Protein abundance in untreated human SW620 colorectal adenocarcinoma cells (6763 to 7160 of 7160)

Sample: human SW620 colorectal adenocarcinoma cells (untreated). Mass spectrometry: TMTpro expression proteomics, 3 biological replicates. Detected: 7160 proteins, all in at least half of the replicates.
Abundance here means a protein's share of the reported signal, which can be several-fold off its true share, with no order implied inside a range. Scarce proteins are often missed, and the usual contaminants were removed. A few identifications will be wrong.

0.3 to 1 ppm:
1-acylglycerol-3-phosphate O-acyltransferase ABHD5 (ABHD5); Actin-related protein 3B (ACTR3B); Angiogenic factor with G patch and FHA domains 1 (AGGF1); Fructose-bisphosphate aldolase B (ALDOB); Serine/threonine-protein phosphatase 6 regulatory ankyrin repeat subunit B (ANKRD44); Acidic leucine-rich nuclear phosphoprotein 32 family member D (ANP32D); AP-3 complex subunit beta-2 (AP3B2); DNA-(apurinic or apyrimidinic site) endonuclease 2 (APEX2); Arylsulfatase A (ARSA); Putative Polycomb group protein ASXL3 (ASXL3); Sodium/potassium-transporting ATPase subunit alpha-2 (ATP1A2); Sodium/potassium-transporting ATPase subunit alpha-3 (ATP1A3); V-type proton ATPase 116 kDa subunit a 4 (ATP6V0A4); Axin-2 (AXIN2); Beta-1,4-galactosyltransferase 7 (B4GALT7); B-cell CLL/lymphoma 7 protein family member A (BCL7A); B-cell CLL/lymphoma 9 protein (BCL9); Bone morphogenetic protein 1 (BMP1).
Breast cancer type 2 susceptibility protein (BRCA2); Bromodomain and PHD finger-containing protein 3 (BRPF3); Coiled-coil domain-containing protein 28A (CCDC28A); Cyclin-Y-like protein 1 (CCNYL1); Cadherin EGF LAG seven-pass G-type receptor 1 (CELSR1); Centrosomal protein of 170 kDa protein B (CEP170B); Liver carboxylesterase 1 (CES1); Choline/ethanolamine kinase (CHKB); Collagen alpha-1(XII) chain (COL12A1); Protoheme IX farnesyltransferase, mitochondrial (COX10); Cytoplasmic polyadenylation element-binding protein 4 (CPEB4); Casein kinase I isoform gamma-1 (CSNK1G1); Carboxy-terminal domain RNA polymerase II polypeptide A small phosphatase 1 (CTDSP1); CUE domain-containing protein 1 (CUEDC1); Cytochrome b-245 light chain (CYBA); Cytohesin-2 (CYTH2); Dysbindin domain-containing protein 1 (DBNDD1); DDB1- and CUL4-associated factor 10 (DCAF10).
DDB1- and CUL4-associated factor 11 (DCAF11); DDB1- and CUL4-associated factor 6 (DCAF6); DENN domain-containing protein 5B (DENND5B); Microprocessor complex subunit DGCR8 (DGCR8); Diacylglycerol kinase eta (DGKH); D-glutamate cyclase, mitochondrial (DGLUCY); DnaJ homolog subfamily C member 16 (DNAJC16); DNL-type zinc finger protein (DNLZ); Zinc finger protein neuro-d4 (DPF1); Dual specificity protein phosphatase 22 (DUSP22); Dymeclin (DYM); N-acetyltransferase ESCO2 (ESCO2); Fatty acid-binding protein, heart (FABP3); Protein FAM174C (FAM174C); Protein FAM177A1 (FAM177A1); Fanconi anemia group G protein (FANCG); F-box/LRR-repeat protein 3 (FBXL3); FHF complex subunit HOOK-interacting protein 2B (FHIP2B).
Fibronectin type III domain-containing protein 3B (FNDC3B); Alpha-(1,3)-fucosyltransferase 4 (FUT4); GA-binding protein subunit beta-2 (GABPB2); Guanine nucleotide-binding protein G(I)/G(S)/G(O) subunit gamma-2 (GNG2); G-protein-signaling modulator 2 (GPSM2); GRB2-related adapter protein-like (GRAPL); Histone H2B type 2-K1 (H2BK1); Histone deacetylase 8 (HDAC8); Probable E3 ubiquitin-protein ligase HECTD4 (HECTD4); DNA helicase B (HELB); Little elongation complex subunit 1 (ICE1); Iduronate 2-sulfatase (IDS); Interferon-induced 35 kDa protein (IFI35); Intraflagellar transport protein 43 homolog (IFT43); Interleukin-18 (IL18); Protein IMPACT (IMPACT); Insulin gene enhancer protein ISL-2 (ISL2); Integral membrane protein 2B (ITM2B).
E3 ubiquitin-protein ligase Jade-2 (JADE2); Protein KHNYN (KHNYN); Protein TALPID3 (KIAA0586); Purine nucleoside phosphorylase LACC1 (LACC1); LIM domain-containing protein 2 (LIMD2); Protein lin-9 homolog (LIN9); Acyl-CoA:lysophosphatidylglycerol acyltransferase 1 (LPGAT1); Leupaxin (LPXN); Leucine-rich repeats and immunoglobulin-like domains protein 1 (LRIG1); Low-density lipoprotein receptor-related protein 8 (LRP8); Volume-regulated anion channel subunit LRRC8C (LRRC8C); LysM and putative peptidoglycan-binding domain-containing protein 3 (LYSMD3); Leucine-zipper-like transcriptional regulator 1 (LZTR1); Repressor of RNA polymerase III transcription MAF1 homolog (MAF1); Transcription factor MafK (MAFK); Dual specificity mitogen-activated protein kinase kinase 6 (MAP2K6); Mitogen-activated protein kinase 9 (MAPK9); Mannan-binding lectin serine protease 1 (MASP1).
MAP3K12-binding inhibitory protein 1 (MBIP); Mediator of RNA polymerase II transcription subunit 31 (MED31); Probable methyltransferase-like protein 25 (METTL25); Major facilitator superfamily domain-containing protein 10 (MFSD10); Matrix metalloproteinase-15 (MMP15); Molybdenum cofactor sulfurase (MOCOS); Mesothelin (MSLN); Macrophage-stimulating protein receptor (MST1R); Myotubularin-related protein 10 (MTMR10); Myosin light chain kinase 2, skeletal/cardiac muscle (MYLK2); Alpha-N-acetylglucosaminidase (NAGLU); Protein NDRG1 (NDRG1); Serine/threonine-protein kinase Nek3 (NEK3); NF-kappa-B inhibitor alpha (NFKBIA); NF-kappa-B inhibitor-like protein 1 (NFKBIL1); Magnesium transporter NIPA2 (NIPA2); Nocturnin (NOCT); Protein NPAT (NPAT).
Protein N-terminal asparagine amidohydrolase (NTAN1); Peroxisomal coenzyme A diphosphatase NUDT7 (NUDT7); 2'-5'-oligoadenylate synthase 1 (OAS1); Oligophrenin-1 (OPHN1); Polyadenylate-binding protein 3 (PABPC3); [Pyruvate dehydrogenase (acetyl-transferring)] kinase isozyme 2, mitochondrial (PDK2); Phosphatidylinositol 4-kinase type 2-beta (PI4K2B); Phosphatidylinositol N-acetylglucosaminyltransferase subunit A (PIGA); GPI-anchor transamidase component PIGU (PIGU); Urokinase plasminogen activator surface receptor (PLAUR); Patatin-like phospholipase domain-containing protein 2 (PNPLA2); DNA-directed RNA polymerase III subunit RPC8 (POLR3H); Peroxisome proliferator-activated receptor gamma (PPARG); Apoptosis-stimulating of p53 protein 1 (PPP1R13B); PR domain zinc finger protein 10 (PRDM10); Proteoglycan 4 (PRG4); Proline-rich protein 12 (PRR12); PH and SEC7 domain-containing protein 4 (PSD4).
Presenilin-1 (PSEN1); Receptor-type tyrosine-protein phosphatase mu (PTPRM); Ras association domain-containing protein 1 (RASSF1); DNA endonuclease RBBP8 (RBBP8); RCC1 domain-containing protein 1 (RCCD1); Regulatory factor X-associated protein (RFXAP); Regulator of cell cycle RGCC (RGCC); Regulator of G-protein signaling 3 (RGS3); E3 ubiquitin ligase RNF121 (RNF121); E3 ubiquitin-protein ligase RNF138 (RNF138); Arginine/serine-rich protein 1 (RSRP1); NAD(P)H oxidoreductase RTN4IP1, mitochondrial (RTN4IP1); Sacsin (SACS); Protein Smaug homolog 2 (SAMD4B); O-phosphoseryl-tRNA(Sec) selenium transferase (SEPSECS); Glia-derived nexin (SERPINE2); Pigment epithelium-derived factor (SERPINF1); Sestrin-3 (SESN3).
Histone-lysine N-methyltransferase SETD1A (SETD1A); Sideroflexin-5 (SFXN5); Shugoshin 2 (SGO2); Protein Shroom4 (SHROOM4); Serine/threonine-protein kinase SIK2 (SIK2); Paired amphipathic helix protein Sin3b (SIN3B); Ski oncogene (SKI); Mitochondrial adenyl nucleotide antiporter SLC25A25 (SLC25A25); Long-chain fatty acid transport protein 1 (SLC27A1); Zinc transporter ZIP3 (SLC39A3); Zinc transporter ZIP4 (SLC39A4); Cystine/glutamate transporter (SLC7A11); SMC5-SMC6 complex localization factor protein 1 (SLF1); Small integral membrane protein 19 (SMIM19); Sorting nexin-33 (SNX33); Sorbin and SH3 domain-containing protein 1 (SORBS1); Transcription factor SOX-12 (SOX12); Transcription factor Sp4 (SP4).
Sperm-associated antigen 1 (SPAG1); Single-stranded DNA-binding protein 2 (SSBP2); Stonin-2 (STON2); Striatin-interacting protein 2 (STRIP2); Synaptotagmin-like protein 1 (SYTL1); Transcription initiation factor TFIID subunit 13 (TAF13); Tubulin-specific chaperone cofactor E-like protein (TBCEL); T-box transcription factor TBX18 (TBX18); T-complex protein 11-like protein 1 (TCP11L1); Transmembrane emp24 domain-containing protein 1 (TMED1); Transmembrane protein 181 (TMEM181); Transmembrane protein 237 (TMEM237); Transmembrane protein 238 (TMEM238); Sigma intracellular receptor 2 (TMEM97); Transmembrane protein 9B (TMEM9B); Trinucleotide repeat-containing gene 6C protein (TNRC6C); Mitochondrial import receptor subunit TOM6 homolog (TOMM6); Two pore channel protein 1 (TPCN1).
Tripartite motif-containing protein 14 (TRIM14); Tetratricopeptide repeat protein 39C (TTC39C); Tubulin beta-2A chain (TUBB2A); Gamma-tubulin complex component 6 (TUBGCP6); Thioredoxin domain-containing protein 11 (TXNDC11); UBX domain-containing protein 2B (UBXN2B); UBX domain-containing protein 8 (UBXN8); Actin-binding protein WASF3 (WASF3); Protein wntless homolog (WLS); WD repeat-containing protein WRAP73 (WRAP73); Zinc finger and BTB domain-containing protein 10 (ZBTB10); Protein zer-1 homolog (ZER1); mRNA decay activator protein ZFP36L1 (ZFP36L1); Zinc finger protein 64 (ZFP64); Zinc finger FYVE domain-containing protein 1 (ZFYVE1); Zinc finger protein 235 (ZNF235); Zinc finger protein 277 (ZNF277); Zinc finger protein 292 (ZNF292).
Zinc finger protein 44 (ZNF44); Zinc finger protein 532 (ZNF532); Zinc finger protein 600 (ZNF600); Zinc finger protein 770 (ZNF770); U2 small nuclear ribonucleoprotein auxiliary factor 35 kDa subunit-related protein 1 (ZRSR2P1); Zinc finger SWIM domain-containing protein 8 (ZSWIM8); Zinc finger protein ZXDC (ZXDC); ZZ-type zinc finger-containing protein 3 (ZZZ3).

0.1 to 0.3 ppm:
Peroxisomal acyl-coenzyme A oxidase 3 (ACOX3); Long-chain-fatty-acid--CoA ligase 5 (ACSL5); A-kinase anchor protein 11 (AKAP11); Probable RNA/DNA demethylase ALKBH6 (ALKBH6); Mineralization regulator ANKH (ANKH); Ankyrin repeat and IBR domain-containing protein 1 (ANKIB1); Ankyrin repeat domain-containing protein 26 (ANKRD26); DNA dC->dU-editing enzyme APOBEC-3G (APOBEC3G); Arf-GAP with Rho-GAP domain, ANK repeat and PH domain-containing protein 3 (ARAP3); Brefeldin A-inhibited guanine nucleotide-exchange protein 3 (ARFGEF3); Rho guanine nucleotide exchange factor 10-like protein (ARHGEF10L); ADP-ribosylation factor-like protein 13B (ARL13B); ADP-ribosylation factor-like protein 6-interacting protein 6 (ARL6IP6); Aryl hydrocarbon receptor nuclear translocator (ARNT); Autophagy-related protein 9A (ATG9A); Phospholipid-transporting ATPase IC (ATP8B1); Beta-1,3-glucosyltransferase (B3GLCT); Fanconi anemia group J protein (BRIP1); BTB/POZ domain-containing protein 10 (BTBD10); Protein C1orf43 (C1orf43); Cullin-associated NEDD8-dissociated protein 2 (CAND2); Coiled-coil domain-containing protein 117 (CCDC117); Cyclin-dependent kinase inhibitor 1B (CDKN1B); Cell adhesion molecule CEACAM1 (CEACAM1); Centrosomal protein of 152 kDa (CEP152); Centrosome-associated protein 350 (CEP350); COMM domain-containing protein 1 (COMMD1); Cytochrome c oxidase copper chaperone (COX17); Cryptochrome-1 (CRY1).
Beta/gamma crystallin domain-containing protein 2 (CRYBG2); Diacylglycerol kinase epsilon (DGKE); Protein DOP1A (DOP1A); Dual specificity protein phosphatase 6 (DUSP6); Cytoplasmic dynein 2 intermediate chain 2 (DYNC2I2); eIF-2-alpha kinase GCN2 (EIF2AK4); Band 4.1-like protein 4B (EPB41L4B); Exocyst complex component 6B (EXOC6B); Protein FAM83F (FAM83F); Protein FAM8A1 (FAM8A1); F-box/LRR-repeat protein 2 (FBXL2); F-box/WD repeat-containing protein 10 (FBXW10); Formin-like protein 3 (FMNL3); Hepatocyte nuclear factor 3-beta (FOXA2); Polypeptide N-acetylgalactosaminyltransferase 14 (GALNT14); Polypeptide N-acetylgalactosaminyltransferase 18 (GALNT18); Granule associated Rac and RHOG effector protein 1 (GARRE1); Glycerophosphodiester phosphodiesterase 1 (GDE1); Guanine nucleotide-binding protein G(z) subunit alpha (GNAZ); Glycerol-3-phosphate acyltransferase 4 (GPAT4); Glycerol-3-phosphate dehydrogenase [NAD(+)], cytoplasmic (GPD1); G-protein coupled receptor-associated sorting protein 2 (GPRASP2); GrpE protein homolog 2, mitochondrial (GRPEL2); Gasdermin-E (GSDME); Glucoside xylosyltransferase 1 (GXYLT1); Homocysteine-responsive endoplasmic reticulum-resident ubiquitin-like domain member 1 protein (HERPUD1); Homeobox protein Hox-B9 (HOXB9); Homeobox protein Hox-D9 (HOXD9); BLOC-2 complex member HPS5 (HPS5).
Hyccin (HYCC1); Little elongation complex subunit 2 (ICE2); Interleukin-27 receptor subunit alpha (IL27RA); INO80 complex subunit B (INO80B); Interleukin-1 receptor-associated kinase-like 2 (IRAK2); Keratinocyte differentiation factor 1 (KDF1); 3-ketodihydrosphingosine reductase (KDSR); Kinesin-like protein KIF9 (KIF9); Kelch-like protein 12 (KLHL12); Kelch-like protein 7 (KLHL7); Ligand-dependent nuclear receptor corepressor-like protein (LCORL); Low density lipoprotein receptor adapter protein 1 (LDLRAP1); LETM1 domain-containing protein 1 (LETMD1); Lysosomal cobalamin transport escort protein LMBD1 (LMBRD1); Phosphatidate phosphatase LPIN3 (LPIN3); Leucine-rich repeat-containing protein 14 (LRRC14); Leucine-rich repeat-containing protein 45 (LRRC45); MAD2L1-binding protein (MAD2L1BP); Amine oxidase [flavin-containing] B (MAOB); Myc-associated zinc finger protein (MAZ); Histidine protein methyltransferase 1 homolog (METTL18); Meiosis-specific nuclear structural protein 1 (MNS1); MRN complex-interacting protein (MRNIP); Small ribosomal subunit protein uS14m (MRPS14); Myb/SANT-like DNA-binding domain-containing protein 4 (MSANTD4); Homeobox protein MSX-2 (MSX2); Microtubule cross-linking factor 3 (MTCL3); Mitochondrial transcription rescue factor 1 (MTRES1); Mitochondrial translation release factor in rescue (MTRFR).
Myosin-7 (MYH7); Unconventional myosin-IXa (MYO9A); Deubiquitinase MYSM1 (MYSM1); Nuclear prelamin A recognition factor (NARF); Neurobeachin (NBEA); Serine/threonine-protein kinase Nek2 (NEK2); NIPA-like protein 3 (NIPAL3); Neurogenic locus notch homolog protein 3 (NOTCH3); Histone-lysine N-methyltransferase, H3 lysine-36 specific (NSD1); Calcium release-activated calcium channel protein 1 (ORAI1); Pecanex-like protein 3 (PCNX3); All trans-polyprenyl-diphosphate synthase PDSS1 (PDSS1); 1-phosphatidylinositol 3-phosphate 5-kinase (PIKFYVE); 1-phosphatidylinositol 4,5-bisphosphate phosphodiesterase beta-4 (PLCB4); 1-phosphatidylinositol 4,5-bisphosphate phosphodiesterase gamma-2 (PLCG2); Phospholipid scramblase 3 (PLSCR3); Phospholipid transfer protein (PLTP); Serine/threonine-protein phosphatase 2A 55 kDa regulatory subunit B delta isoform (PPP2R2D); Protein phosphatase PTC7 homolog (PPTC7); Receptor-type tyrosine-protein phosphatase S (PTPRS); Ral GTPase-activating protein subunit alpha-2 (RALGAPA2); CAAX prenyl protease 2 (RCE1); E3 ubiquitin-protein ligase RNFT1 (RNFT1); AP-4 complex accessory subunit RUSC1 (RUSC1); Protein-associating with the carboxyl-terminal domain of ezrin (SCYL3); Succinate dehydrogenase cytochrome b560 subunit, mitochondrial (SDHC); Protein transport protein Sec61 subunit alpha isoform 2 (SEC61A2); SEC14 domain and spectrin repeat-containing protein 1 (SESTD1); E3 ubiquitin-protein ligase SIAH1 (SIAH1).
Mitochondrial outer membrane protein SLC25A46 (SLC25A46); Solute carrier family 41 member 3 (SLC41A3); Sodium- and chloride-dependent creatine transporter 1 (SLC6A8); Sorting nexin-19 (SNX19); Sp110 nuclear body protein (SP110); Spindlin-4 (SPIN4); SPRY domain-containing protein 3 (SPRYD3); StAR-related lipid transfer protein 3 (STARD3); StAR-related lipid transfer protein 5 (STARD5); Serine/threonine-protein kinase STK11 (STK11); Extracellular sulfatase Sulf-2 (SULF2); Transcription initiation factor TFIID subunit 11 (TAF11); 3'-5' RNA nuclease TATDN2 (TATDN2); TBC1 domain family member 12 (TBC1D12); TBC1 domain family member 22B (TBC1D22B); TATA-box-binding protein (TBP); Transcription elongation factor A protein-like 3 (TCEAL3); Trichoplein keratin filament-binding protein (TCHP); TLE family member 5 (TLE5); Transmembrane protein 128 (TMEM128); Transmembrane protein 143 (TMEM143); Transmembrane protein 161A (TMEM161A); Transmembrane protein 70, mitochondrial (TMEM70); Transmembrane and ubiquitin-like domain-containing protein 1 (TMUB1); Tumor necrosis factor receptor superfamily member 10D (TNFRSF10D); TRAF3-interacting protein 1 (TRAF3IP1); Trafficking protein particle complex subunit 14 (TRAPPC14); Transient receptor potential cation channel subfamily M member 7 (TRPM7); E3 ubiquitin-protein ligase TTC3 (TTC3).
Ubiquitin-conjugating enzyme E2 B (UBE2B); Versican core protein (VCAN); Protein N-lysine methyltransferase METTL21D (VCPKMT); Vezatin (VEZT); VPS35 endosomal protein-sorting factor-like (VPS35L); Solute carrier family 53 member 1 (XPR1); YY1-associated protein 1 (YY1AP1); Zinc finger CCHC domain-containing protein 7 (ZCCHC7); Zinc fingers and homeoboxes protein 1 (ZHX1); Zinc finger protein 219 (ZNF219).

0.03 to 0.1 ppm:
AP-1 complex subunit sigma-3 (AP1S3); Protein APCDD1 (APCDD1); Ataxin-7 (ATXN7); Beta-1,3-galactosyltransferase 6 (B3GALT6); Centromere protein P (CENPP); CKLF-like MARVEL transmembrane domain-containing protein 7 (CMTM7); Cytochrome c oxidase subunit 6A1, mitochondrial (COX6A1); Ubiquitin carboxyl-terminal hydrolase CYLD (CYLD); Enhancer of polycomb homolog 1 (EPC1); Fatty acid desaturase 3 (FADS3); Interferon regulatory factor 6 (IRF6); Kinase suppressor of Ras 1 (KSR1); LIM domain kinase 1 (LIMK1); Protein AF-9 (MLLT3); Motor neuron and pancreas homeobox protein 1 (MNX1); Vacuolar fusion protein MON1 homolog A (MON1A); NADH-ubiquinone oxidoreductase chain 4 (MT-ND4); Myosin-14 (MYH14); NEDD4-binding protein 2-like 2 (N4BP2L2); GATOR1 complex protein NPRL3 (NPRL3); Prolyl 3-hydroxylase 3 (P3H3); Phosphoprotein associated with glycosphingolipid-enriched microdomains 1 (PAG1); 5-phosphohydroxy-L-lysine phospho-lyase (PHYKPL); Phosphatidylinositol 4-kinase alpha (PI4KA); Puratrophin-1 (PLEKHG4); PRA1 family protein 2 (PRAF2); Rhomboid domain-containing protein 2 (RHBDD2); Sterol regulatory element-binding protein cleavage-activating protein (SCAP); Seizure 6-like protein 2 (SEZ6L2).
Tropomodulin-2 (TMOD2); Tumor necrosis factor receptor type 1-associated DEATH domain protein (TRADD); UBA-like domain-containing protein 1 (UBALD1); Zinc finger protein 543 (ZNF543).

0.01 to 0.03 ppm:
Kinesin-like protein KIF6 (KIF6); Rab-3A-interacting protein (RAB3IP).

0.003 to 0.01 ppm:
Disintegrin and metalloproteinase domain-containing protein 19 (ADAM19); Probable phosphoglycerate mutase 4 (PGAM4).